Title: Mus musculus Exoc6 (Exocyst complex component 6)

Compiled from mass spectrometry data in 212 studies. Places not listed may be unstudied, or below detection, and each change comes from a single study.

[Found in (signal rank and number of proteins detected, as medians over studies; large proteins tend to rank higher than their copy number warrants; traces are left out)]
* liver endothelial cells [#1000 of 4100 (1 study)]
* reticulocytes [#960 of 2500 (1 study)]
* liver sinusoidal endothelial cells [#1600 of 6500 (1 study)]
* blood myeloid cells [#1700 of 6000 (1 study)]
* Hepa 1-6 cells [#2100 of 7800 (1 study)]
* activated splenocytes [#1800 of 5000 (1 study)]
* hippocampal neurons [#2500 of 7300 (2 studies, 1900 to 3000)]
* lung neutrophils [#1900 of 4200 (1 study)]
* bone marrow inflammatory monocytes [#2500 of 6700 (1 study)]
* activated CD4+ T cells [#2100 of 4600 (2 studies, 1900 to 2400)]
* preosteoclasts [#2400 of 5600 (1 study)]
* T-cell blasts [#2100 of 4100 (1 study)]
* glomeruli [#3300 of 9700 (1 study)]
* GT1-7 cells [#2200 of 4200 (1 study)]
* subcutaneous adipose tissue [#3200 of 8700 (1 study)]
* cortical neurons [#2700 of 6000 (5 studies, 2400 to 4500)]
* bone marrow neutrophils [#2200 of 4000 (3 studies, 1600 to 2200)]
* Ba/F3 cells [#2700 of 5700 (1 study)]
* retina [#3100 of 7300 (1 study)]
* Th17 cells [#2800 of 6000 (1 study)]
* AML cells [#2800 of 5600 (1 study)]
* dentate gyrus [#2500 of 4700 (1 study)]
* primary neurons [#3600 of 9200 (1 study)]
* Th2 cells [#3200 of 7200 (2 studies, 2900 to 3400)]
* thalamus [#3600 of 8800 (1 study)]
* AML12 cells [#2800 of 5600 (2 studies, 2300 to 3400)]
* visceral adipose tissue [#3600 of 8700 (1 study)]
* synovial fluid cells [#2100 of 3100 (1 study)]
* NIH-3T3 cells [#3000 of 6200 (2 studies, 1600 to 4500)]
* mast cells [#3100 of 6600 (1 study)]
* tendon [#2300 of 3600 (1 study)]
* natural killer cells [#2600 of 4600 (1 study)]
* muscle-tendon junction [#2300 of 3400 (1 study)]
* prefrontal cortex [#3100 of 6200 (3 studies, 2400 to 3200)]
* corpus callosum [#2800 of 5100 (2 studies, 2600 to 3100)]
* podocytes [#3400 of 7400 (1 study)]
* cerebral cortex [#3400 of 7000 (5 studies, 1900 to 4200)]
* kidney tubules [#3300 of 6600 (1 study)]
* leukemia stem cells [#3100 of 6100 (2 studies, 2500 to 3800)]
* spinal cord macrophages [#3700 of 8400 (1 study)]
* iKras PDAC cells [#2900 of 5100 (1 study)]
* hippocampus [#3200 of 5800 (19 studies, middle half 2600 to 3600)]
* naive CD4+ T cells [#2800 of 4500 (1 study)]
* kidney [#3200 of 5900 (14 studies, middle half 2800 to 3800)]
* bone marrow monocytes [#2700 of 4100 (1 study)]
* kidney glomerulus [#3900 of 8800 (1 study)]
* heart left ventricle [#3000 of 5100 (1 study)]
* gonadal white adipocytes [#3700 of 7600 (1 study)]
* striatum [#3400 of 6500 (5 studies, 2600 to 3800)]
* BV-2 cells [#3600 of 7100 (2 studies, 3000 to 4100)]
* peritoneal macrophages [#3500 of 6800 (1 study)]
* B cells [#3500 of 6800 (2 studies, 3200 to 3800)]
* splenic red pulp macrophages [#3400 of 6400 (1 study)]
* MH22a cells [#3400 of 6300 (1 study)]
* spleen [#3700 of 7500 (9 studies, middle half 3300 to 4500)]
* bEnd.3 cells [#3100 of 5300 (2 studies, 2900 to 3400)]
* cortical GFP-negative cells [#3000 of 4700 (1 study)]
* activated B cells [#3800 of 7800 (2 studies, 3300 to 4400)]
* brain [#3400 of 6000 (24 studies, middle half 3000 to 3900)]
* spleen B cells [#3400 of 5900 (2 studies, 3200 to 3600)]
* liver [#3700 of 7000 (17 studies, middle half 3400 to 4100)]
* bone marrow-derived macrophages [#3500 of 6300 (5 studies, 2100 to 4200)]
* CD4+ T cells [#3800 of 7200 (4 studies, 3300 to 4300)]
* cortex [#3600 of 6700 (1 study)]
* microglia [#3800 of 7000 (5 studies, 3000 to 5600)]
* soleus muscle [#3200 of 5100 (2 studies, 3100 to 3300)]
* lung tumor [#3400 of 5500 (1 study)]
* pancreatic islets [#3800 of 7000 (2 studies, 3600 to 4000)]
* heart [#3200 of 4900 (5 studies, 350 to 4100)]
* γδT17 cells [#3500 of 6100 (1 study)]
* bone marrow [#4000 of 7600 (2 studies, 3500 to 4500)]
* CD8+ T cells [#3900 of 7100 (8 studies, middle half 3300 to 4600)]
* embryonic stem cells [#3900 of 7200 (1 study)]
* lymph node T cells [#3900 of 7000 (1 study)]
* blood progenitor cells [#4200 of 8300 (1 study)]
* T cells [#3800 of 6800 (2 studies, 3700 to 3900)]
* brown adipose tissue [#4100 of 7900 (1 study)]
* lung [#4200 of 8000 (4 studies, 4000 to 5200)]
* midbrain [#3300 of 5100 (1 study)]
* MutuDC cells [#3800 of 6400 (1 study)]
* cultured microglia [#4000 of 7000 (1 study)]
* skeletal muscle [#3600 of 5900 (2 studies, 2200 to 5000)]
* pancreas [#4200 of 7900 (1 study)]
* forearm bone [#3800 of 6400 (1 study)]
* brain endothelial cells [#3900 of 6400 (2 studies, 3200 to 4500)]
* femur [#3900 of 6200 (1 study)]
* MIN6 cells [#4600 of 8300 (1 study)]
* cytotoxic T cells [#4100 of 6600 (5 studies, 3500 to 4600)]
* nucleus accumbens [#3700 of 5400 (1 study)]
* B16-F10 cells [#4300 of 7400 (1 study)]
* forebrain [#4500 of 7600 (1 study)]
* testis [#4500 of 7800 (4 studies, 3200 to 5400)]
* colon epithelial cells [#4500 of 7300 (2 studies, 3900 to 5000)]
* pelvis [#4100 of 6100 (1 study)]
* colon [#5000 of 8800 (3 studies, 5000 to 6500)]
* hepatocytes [#5000 of 7700 (2 studies, 4800 to 5300)]
* thoracic aorta [#5200 of 7900 (1 study)]
* dorsal root ganglion [#5600 of 8800 (2 studies, 5400 to 5700)]
* IMG microglial cells [#5400 of 8100 (1 study)]

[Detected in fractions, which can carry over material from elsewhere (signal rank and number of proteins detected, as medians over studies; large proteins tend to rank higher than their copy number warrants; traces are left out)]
* brain and spinal cord, myelin [#910 of 4400 (1 study)]
* cerebral cortex, synaptoneurosomes [#2000 of 8600 (1 study)]
* bone marrow, membranes [#2400 of 8900 (1 study)]

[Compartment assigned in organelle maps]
* cytoplasm [liver]

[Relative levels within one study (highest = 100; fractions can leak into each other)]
* cerebral cortex 100, hippocampus 98, cerebellum 43
* frontal cortex 100, hippocampus 92, septum 81, striatum 74, down to cerebellum 42

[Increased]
* TLR9 ligand added vs none, in wild-type B cells stimulated with anti-IgM and anti-CD40 — splenic CD23+ B cells from mice, purified and stimulated in vitro — 1.3-fold (n=4)
* day 4 neutrophils vs day 0 progenitors, control cells — neutrophils differentiated from mouse Hoxb8 cells for 4 days vs mouse Hoxb8 cell-derived progenitors, before differentiation — 1.9-fold (n=3)
* 4 weeks vs 1 week of age — kidney of C57BL/6J mice — 1.5-fold (n=10)
* sepsis-associated acute kidney injury vs sepsis without kidney injury, both 24 h after LPS — kidney of adult male C57BL/6 mice — 3.2-fold (n=6)

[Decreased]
* activated vs naive — primary B cells from mouse lymph nodes — 1.6-fold (n=3)
* wild-type C. rodentium-attached cells (6 dpi) vs uninfected — EpCAM+ colonic epithelial cells sorted from distal colon of C57BL/6 mice — 1.5-fold (n=3)
* CRM12 C. rodentium-attached cells (6 dpi) vs uninfected — EpCAM+ colonic epithelial cells sorted from distal colon of C57BL/6 mice — 1.5-fold (n=3)
* Clpp knockout vs control, both with non-targeting siRNA — immortalized mouse embryonic fibroblasts — quantified only in control (n=3)
* Lonp1 siRNA knockdown (48 h) vs non-targeting siRNA — immortalized mouse embryonic fibroblasts — quantified only in control (n=3)
* Clpp knockout plus Lonp1 knockdown vs control — immortalized mouse embryonic fibroblasts — quantified only in control (n=3)
* medium from Atg7 knockout adipocytes vs medium from wild type adipocytes, both on high-fat diet — medium conditioned for 24 h by gonadal white adipose tissue adipocytes from high-fat-diet-fed mice — 1.7-fold (n=4)
* advanced NASH (fibrotic) vs normal — liver of mice — 1.6-fold (n=8)
* osmotic stress (sucrose 450 mosm/L, 24 h) vs control medium, both mock transfected — mouse embryonic fibroblast (MEF) cells — 4.8-fold (n=5)
* osmotic stress (sucrose 450 mosm/L, 24 h) vs control medium, both Bpgm knockdown — mouse embryonic fibroblast (MEF) cells — 2.2-fold (n=5)

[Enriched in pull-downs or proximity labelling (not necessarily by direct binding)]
* BIN1 isoform 1-TurboID vs cytosolic TurboID proximity labeling — streptavidin pull-downs of TurboID-biotinylated proteins from mouse N2a neuroblastoma cells stably expressing TurboID, labelled with 50 µM biotin for 30 min — 2.1-fold (n=3)

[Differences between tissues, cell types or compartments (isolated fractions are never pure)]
* cerebellum vs frontal cortex — Mus musculus — 2.3-fold lower (n=8)
* liver vs brain — Mus musculus — 1.4-fold lower (n=2)
* pDC vs cDC1 — Mus musculus — 1.7-fold higher (n=4)
* TIS vs parental cell lysate — Mus musculus T-cell blasts — 4.4-fold higher (n=3)

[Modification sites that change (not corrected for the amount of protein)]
* S4 phosphorylation (Q8R313): HBSS starvation (1 h) vs fed DMEM, in ULK1-re-expressing cells — ULK1/ULK2 double knockout mouse embryonic fibroblasts — 4.4-fold higher (n=5)
* S444 phosphorylation (Q8R313): pilocarpine-induced status epilepticus vs mock treatment, both 4 h after, diazepam given to both — hippocampus of adult male C57BL/6N mice — 3-fold higher (n=4)
* S444 phosphorylation (Q8R313): pilocarpine-induced status epilepticus vs mock treatment, both 24 h after, diazepam given to both — hippocampus of adult male C57BL/6N mice — 3-fold higher (n=4)